Homo sapiens Apolipoprotein L1 (APOL1)

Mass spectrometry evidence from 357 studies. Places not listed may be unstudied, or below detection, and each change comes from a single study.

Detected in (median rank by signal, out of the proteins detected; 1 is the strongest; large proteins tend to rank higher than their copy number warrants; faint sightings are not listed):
mural thrombus	no. 120 of 1700 (1 study)
surgical drain fluid	no. 130 of 1700 (1 study)
drain fluid	no. 150 of 1500 (1 study)
follicular fluid	no. 120 of 590 (2 studies, 88 to 150)
dermal interstitial fluid	no. 110 of 480 (1 study)
blood	no. 160 of 950 (3 studies, 130 to 1200)
synovial fluid	no. 110 of 400 (2 studies, 100 to 110)
liver spheroids	no. 420 of 5900 (1 study)
outer annulus fibrosus	no. 210 of 1500 (1 study)
blood plasma	no. 100 of 320 (73 studies, middle half 91 to 120)
blood serum	no. 100 of 320 (34 studies, middle half 81 to 120)
gingival crevicular fluid (Homo sapiens with microbial community)	no. 330 of 2500 (1 study)
femoral artery	no. 400 of 3600 (1 study)
blood plasma (Homo sapiens with Severe acute respiratory syndrome coronavirus 2)	no. 120 of 290 (1 study)
seroma fluid	no. 100 of 210 (1 study)
aortic valve	no. 460 of 3800 (1 study)
bronchoalveolar lavage fluid (Homo sapiens with Severe acute respiratory syndrome coronavirus 2)	no. 200 of 720 (1 study)
exhaled breath condensate	no. 130 of 270 (1 study)
cord blood plasma	no. 100 of 150 (1 study)
inner annulus fibrosus	no. 260 of 970 (1 study)
wound fluid	no. 240 of 750 (1 study)
nasal secretions	no. 340 of 1400 (1 study)
sonicate fluid	no. 430 of 1900 (2 studies, 280 to 570)
exhaled breath condensate (Homo sapiens with Mycobacterium tuberculosis)	no. 160 of 240 (1 study)
aqueous humor	no. 450 of 1500 (2 studies, 410 to 490)
intervertebral disc	no. 490 of 1400 (1 study)
synovial membrane	no. 1100 of 7000 (1 study)
NP/inner annulus fibrosus	no. 450 of 990 (1 study)
cerebrospinal fluid	no. 400 of 760 (24 studies, middle half 320 to 450)
infected red blood cells (Plasmodium falciparum with Homo sapiens)	no. 650 of 1900 (1 study)
carotid atherosclerotic plaque	no. 820 of 3000 (2 studies, 560 to 1100)
naive T cells	no. 1100 of 5400 (1 study)
carotid artery	no. 730 of 2200 (1 study)
lymph node perfusate	no. 640 of 1500 (1 study)
uterine fluid	no. 840 of 2400 (1 study)
bronchoalveolar lavage fluid	no. 740 of 1800 (3 studies, 590 to 890)
amniotic fluid	no. 740 of 1700 (2 studies, 540 to 940)
intervertebral disc (Homo sapiens with Mycobacterium tuberculosis)	no. 680 of 1400 (1 study)
infrarenal aorta	no. 880 of 2300 (1 study)
mitral valve	no. 1000 of 3000 (1 study)
nasal mucosa	no. 1400 of 4000 (1 study)
liver metastasis	no. 1900 of 7000 (1 study)
adrenal gland	no. 1900 of 6900 (2 studies, 1800 to 2100)
colon submucosa/wall	no. 1300 of 3000 (1 study)
pleura	no. 1800 of 5500 (1 study)
tear fluid	no. 1400 of 3100 (3 studies, 990 to 1500)
mesenchymal stem cells	no. 2000 of 6300 (1 study)
ovary	no. 1200 of 2300 (1 study)
JJN-3 cells	no. 2300 of 8400 (1 study)
melanoma	no. 2000 of 6100 (2 studies, 2000 to 2100)
thrombus	no. 1300 of 2300 (1 study)
melanoma tumor	no. 1400 of 2700 (1 study)
lung	no. 1600 of 3400 (7 studies, 720 to 3300)
urinary bladder	no. 1900 of 4600 (1 study)
subcutaneous adipose tissue	no. 1700 of 3900 (3 studies, 1100 to 2200)
urothelial tumoroids	no. 1700 of 3800 (1 study)
pancreatic stroma	no. 1300 of 2000 (1 study)
oral squamous cell carcinoma tissue	no. 1200 of 1700 (1 study)
colon	no. 2000 of 4800 (3 studies, 800 to 3300)
seminal vesicle	no. 1200 of 1800 (1 study)
urothelial tumor cells	no. 1800 of 3700 (1 study)
esophagus	no. 1700 of 3400 (1 study)
skull	no. 1900 of 4200 (2 studies)
A-498 cells	no. 2600 of 7400 (1 study)
visceral adipose tissue	no. 1400 of 2300 (1 study)
breast	no. 2500 of 6600 (2 studies, 1600 to 3400)
oral squamous cell carcinoma	no. 2100 of 4600 (1 study)
pancreatic tumor	no. 2800 of 8200 (2 studies, 2100 to 3600)
lung tumor	no. 2600 of 6800 (2 studies, 2100 to 3100)
aortic endothelial cells	no. 2900 of 8600 (1 study)
vertebra	no. 2400 of 5700 (1 study)
skin	no. 1900 of 3600 (8 studies, middle half 1500 to 2300)
proximal tubular epithelial cells	no. 2600 of 6400 (1 study)
Calu-3 cells (Homo sapiens with Severe acute respiratory syndrome coronavirus 2)	no. 2800 of 7500 (2 studies, 2600 to 3000)
thoracic aorta	no. 2700 of 6800 (1 study)
hepatocyte spheroids	no. 1900 of 3100 (2 studies, 1800 to 2000)
blood outgrowth endothelial cells	no. 3100 of 8300 (1 study)
tonsil	no. 2000 of 3600 (2 studies, 890 to 3100)
skeletal muscle	no. 2400 of 4900 (2 studies, 1400 to 3300)
right atrium	no. 2500 of 5200 (2 studies, 2000 to 2900)
skull bone marrow	no. 2300 of 4300 (1 study)
primary hepatocytes	no. 2700 of 5400 (2 studies)
kidney tubulointerstitium	no. 3000 of 6800 (1 study)
kidney	no. 2300 of 3700 (2 studies, 1500 to 3000)
ECRF24 cells	no. 2200 of 3300 (1 study)
metastatic pancreatic ductal adenocarcinoma tumor	no. 3200 of 7000 (1 study)
olfactory mucosa	no. 2200 of 3300 (1 study)
head and neck squamous cell carcinoma tumor	no. 3800 of 9200 (1 study)
tumor	no. 3200 of 6200 (1 study)
thyroid gland	no. 2600 of 4100 (2 studies, 2300 to 2800)
breast tumor	no. 2600 of 4100 (3 studies, 2000 to 2800)
ovarian carcinoma	no. 2700 of 4400 (1 study)
pancreatic neuroendocrine neoplasm	no. 3400 of 7000 (1 study)
heart left ventricle	no. 3400 of 6800 (2 studies, 3100 to 3600)
ovarian tumor	no. 3600 of 7300 (3 studies, 3400 to 4400)
bile duct	no. 2800 of 4600 (1 study)
Calu-3 cells	no. 3600 of 7400 (2 studies, 2600 to 4600)
HUVEC	no. 3400 of 6400 (2 studies, 1200 to 5600)
colorectal tumor	no. 4300 of 10000 (1 study)
left atrium	no. 3100 of 5300 (1 study)
myocardium	no. 3300 of 6000 (1 study)
cardiac endothelial cells	no. 4000 of 8400 (1 study)
brain	no. 3500 of 6300 (1 study)
hepatocytes	no. 3200 of 5200 (1 study)
colorectal adenoma	no. 3200 of 5200 (2 studies, 3200 to 3300)
HepG2 cells	no. 3900 of 7200 (8 studies, middle half 2900 to 5100)
liver	no. 3300 of 4900 (6 studies, 2300 to 4600)
soleus muscle	no. 3600 of 5800 (1 study)
HMC3 cells	no. 4400 of 8200 (1 study)
anterior lens capsule	no. 3600 of 5500 (1 study)
medulloblastoma	no. 4400 of 8200 (1 study)
craniopharyngioma	no. 3600 of 5300 (1 study)
medulloblastoma tumor	no. 4500 of 8300 (1 study)
LP-1 cells	no. 4500 of 8100 (1 study)
jejunal mucosa	no. 4000 of 6400 (1 study)
MIA PaCa-2 cells	no. 4000 of 6100 (1 study)
peripheral blood mononuclear cells	no. 4100 of 6500 (2 studies, 3600 to 4600)
brain endothelial cells	no. 4700 of 8500 (1 study)
1321N1 cells	no. 5500 of 11000 (1 study)
liver endothelial cells	no. 4900 of 8400 (1 study)
kidney endothelial cells	no. 5000 of 8500 (1 study)
lung endothelial cells	no. 5400 of 8500 (1 study)
kidney tubular epithelial cells	no. 6200 of 9200 (1 study)
SK-MEL-28 cells	no. 7400 of 11000 (1 study)

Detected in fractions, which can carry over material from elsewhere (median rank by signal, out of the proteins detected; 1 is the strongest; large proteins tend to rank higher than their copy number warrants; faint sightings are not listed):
blood plasma, extracellular vesicles (Homo sapiens with Leishmania infantum)	no. 27 of 300 (1 study)
blood plasma, HDL	no. 22 of 200 (1 study)
blood serum, extracellular vesicles	no. 54 of 580 (2 studies, 52 to 57)
blood serum, extracellular vesicles (Homo sapiens with Mycobacterium tuberculosis)	no. 57 of 390 (1 study)
blood plasma, extracellular vesicles	no. 84 of 740 (13 studies, middle half 67 to 110)
blood serum, pH 11 detergent phase fraction	no. 41 of 160 (1 study)
blood serum, pH 3 detergent phase fraction	no. 41 of 140 (1 study)
ascites, extracellular vesicles	no. 140 of 1600 (2 studies, 130 to 160)
blood plasma, bead-enriched proteins	no. 57 of 240 (1 study)
bone marrow, extracellular vesicles	no. 120 of 950 (1 study)
blood serum, depleted of abundant proteins	no. 110 of 620 (11 studies, middle half 100 to 150)
ascites, soluble fraction	no. 93 of 380 (1 study)
blood plasma, depleted of abundant proteins	no. 140 of 760 (23 studies, middle half 98 to 190)
wound fluid, peptide fraction (<30 kDa filtrate)	no. 170 of 840 (1 study)
amniotic fluid, extracellular vesicles	no. 370 of 3400 (2 studies, 370 to 380)
kidney machine perfusate, depleted of abundant proteins	no. 180 of 600 (1 study)
carotid atherosclerotic plaque, extracellular vesicles	no. 240 of 900 (1 study)
cerebrospinal fluid, extracellular vesicles	no. 300 of 1300 (1 study)
cerebrospinal fluid, bead-enriched fraction	no. 350 of 1500 (1 study)
breast adipose tissue, extracellular vesicles	no. 530 of 2300 (1 study)
platelets, secretome	no. 550 of 1900 (1 study)

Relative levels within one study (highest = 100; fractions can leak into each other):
kidney cancer cell lines 100, upper aerodigestive tract cancer cell lines 35, biliary tract cancer cell lines 25, pancreas cancer cell lines 21, down to haematopoietic and lymphoid cancer cell lines 5
fractions of blood plasma: whole 100, extracellular vesicles 99, depleted of abundant proteins 31

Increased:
human A549 lung epithelial cells carrying an ISG15-promoter Renilla reporter (AIR cells); wild-type IFN-beta 10x vs mock: quantified only in WT IFNb 10x (n=3)
human A549 lung epithelial cells carrying an ISG15-promoter Renilla reporter (AIR cells); IFN-beta deltaS13 1x vs mock: quantified only in dS13 IFNb 1x (n=3)
human A549 lung epithelial cells carrying an ISG15-promoter Renilla reporter (AIR cells); IFN-beta deltaS13 10x vs mock: quantified only in dS13 IFNb 10x (n=3)
human stem cell-derived lung alveolar type II epithelial cells; nsp15 H235A EndoU mutant vs wild-type SARS-CoV-2 (72 h): quantified only in H235A 72h (n=3)
human stem cell-derived lung alveolar type II epithelial cells; nsp15 K290A EndoU mutant vs wild-type SARS-CoV-2 (72 h): quantified only in K290A 72h (n=3)
extracellular vesicles isolated from human amniotic fluid; term vs second trimester gestation: 2.7× (n=6)
cultured human brain endothelial cells; interferon gamma vs untreated: 2.4× (n=3)
human Caco-2 cells; TNFa-mix vs untreated: quantified only in TNFa-mix (n=6)
human Calu-3 lung adenocarcinoma cells; ancestral SARS-CoV-2 (3 days) vs UV-inactivated ancestral virus: 1.4× (n=3)
human Calu-3 lung adenocarcinoma cells; ancestral SARS-CoV-2 (3 days) vs not infected: 1.4× (n=3)
primary human CD4 T cells; 100 U interferon-beta vs vehicle at time point 6: 3.9× (n=4)
primary human CD4 T cells; 1000 U interferon-beta vs vehicle at time point 6: 3.4× (n=4)
primary human CD4 T cells; 100 U interferon-beta vs vehicle at time point 7: 2.1× (n=4)
primary human CD4 T cells; 1000 U interferon-beta vs vehicle at time point 7: 2× (n=4)
cerebrospinal fluid from human patients; subarachnoid hemorrhage vs control: 1.8× (n=4)
FACS-sorted erythroid cells from in vitro differentiation of human CD34+ hematopoietic stem and progenitor cells; orthochromatic stage vs polychromatophilic stage: 2.3× (n=4)
human HT-1080 fibrosarcoma cells; elesclomol with CuCl2 vs vehicle (DMSO): 1.9× (n=3)
human HT-1080 fibrosarcoma cells; RSL3 vs vehicle (DMSO): 3.1× (n=3)
cultured human umbilical vein endothelial cells; interferon gamma vs untreated: 3.9× (n=3)
infrarenal abdominal aorta tissue from human adults; aneurysm tissue without thrombus vs control aorta: 3.8× (n=5)
formalin-fixed paraffin-embedded liver tissue from patients with hepatocellular carcinoma; lymphocyte-rich hepatocellular carcinoma vs adjacent normal tissue: 1.5× (n=13)
cultured human lung endothelial cells; interferon gamma vs untreated: 3.8× (n=3)
human NCI-H1944 lung adenocarcinoma cells; IFN-γ (24 h) vs no IFN-γ, both with negative control siRNA: 2.1× (n=3)
human NCI-H1944 lung adenocarcinoma cells; IFN-γ (24 h) vs no IFN-γ, both with PTP4A1 siRNA: 2.8× (n=3)
human NCI-H1944 lung adenocarcinoma cells; IFN-γ (48 h) vs no IFN-γ, both with PTP4A1 siRNA: 1.6× (n=3)
human OE33 oesophageal adenocarcinoma cells; radioresistant OE33R vs parental radiosensitive OE33P: 2.5× (n=4)
in vitro differentiated human SGBS adipocytes; 10 µM TBBPA vs DMSO (8 days): quantified only in TBBPA 10 µM 8d (n=4)
in vitro differentiated human SGBS adipocytes; 10 µM TCBPA vs DMSO (8 days): quantified only in TCBPA 10 µM 8d (n=4)
full-thickness skin biopsies from leg wounds of healthy older adults; 2 days after wounding vs 1 day after wounding: 1.4× (n=14)
full-thickness skin biopsies from leg wounds of healthy older adults; 7 days after wounding vs 1 day after wounding: 1.5× (n=14)
human THP-1 monocytic cells; interferon alpha (10 ng/mL, 16 h) vs untreated: 1.6× (n=3)
human THP-1 monocytic cells; 40 nM bis-HTE-dd-cGAMP for 18 h vs untreated: quantified only in bis-HTE-dd-cGAMP (n=4)
urine of adult people; CKD stage 5 vs CKD stage 1: 3.1× (n=9)
tissue-engineered human veins; reconditioning with whole blood vs decellularized: 5.4× (n=15)
visceral abdominal adipose tissue of adults; severe obesity vs non-obese controls: 1.7× (n=16)

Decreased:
adrenal gland tissue from children; adrenocortical tumour vs normal adrenal tissue: 2.2× (n=32)
blood plasma of children; MIS-C acute stage vs febrile viral infection: 1.5× (n=16)
large extracellular vesicles isolated from blood plasma of healthy adults; 7 days storage vs immediate processing, citrate tube: 3.9× (n=3)
serum from human adults; ARDS vs healthy controls: 1.9× (n=5)
surgically resected breast tissue from patients with triple-negative breast cancer; triple-negative breast tumor vs matched adjacent non-tumor tissue: 3.4× (n=9)
human Calu-3 cells; SARS-CoV-2 infection (24 h) vs mock: 2.8× (n=3)
colon tissue from colorectal cancer patients; colorectal cancer tumor vs adjacent normal tissue: 1.5× (n=45)
3D spheroids of primary human hepatocytes; serum-free substitute vs fetal bovine serum at seeding, 1 week culture: 1.9× (n=4)
3D spheroids of primary human hepatocytes; serum-free substitute vs fetal bovine serum at seeding, 2 weeks culture: 3.2× (n=4)
3D spheroids of primary human hepatocytes; serum-free substitute vs fetal bovine serum at seeding, 3 weeks culture: 3.6× (n=4)
human HepG2 cells; PRMT6 knockout vs wild type: 1.7× (n=3)
human HepG2 cells; PRMT6 knockout vs none, both in JMJD5 knockout cells: 1.7× (n=3)
human induced pluripotent stem cells 201B7 vs human dermal fibroblasts HDF1388 in culture; iPSC 201B7 vs parental dermal fibroblasts: quantified only in Fibroblasts (n=3)
human MM.1S multiple myeloma cells; E14 (1 µM, 18 h) vs DMSO: 2.3× (n=4)
human UM-Chor1 chordoma cells expressing Cas9; TBXT-inhibiting DARPin D4 vs control DARPin E3_5, both with IGFBP3 knockout: 1.5× (n=3)

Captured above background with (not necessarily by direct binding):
streptavidin-bead pull-downs from pooled human blood plasma; OxPAPC liposome pull-down vs PAPC liposome pull-down, SDS eluate: 2.4× (n=3)

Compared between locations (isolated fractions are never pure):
Homo sapiens ascites; EV-rich SEC fraction vs bulk protein SEC fraction: 2.4× lower (n=12)
Homo sapiens; blood outgrowth endothelial cells vs umbilical vein endothelial cells, both untreated: 3.4× higher (n=3)
Homo sapiens blood plasma; extracellular vesicles vs neat plasma: 6.2× higher (n=2, technical repeats)
Homo sapiens blood serum; IgA1 immune complex fraction vs monomeric IgA1 fraction: 34× higher (n=11)
Homo sapiens blood serum; polymeric IgA1 fraction vs monomeric IgA1 fraction: 7.2× higher (n=9)
Homo sapiens cerebrospinal fluid; extracellular vesicles vs input CSF: 4.3× higher (n=2, technical repeats)
Homo sapiens extracellular vesicles; cerebrospinal fluid vs blood plasma, medulloblastoma patients: 11× lower (n=3)
Homo sapiens; dermal interstitial fluid vs blood plasma: 2.5× lower (n=5)
Homo sapiens; stroma vs tumor epithelium: 2.1× higher (n=15)
Homo sapiens; red blood cells vs dermal interstitial fluid: 76× lower (n=5)
Homo sapiens; skull vs pelvis: 1.9× higher (n=15)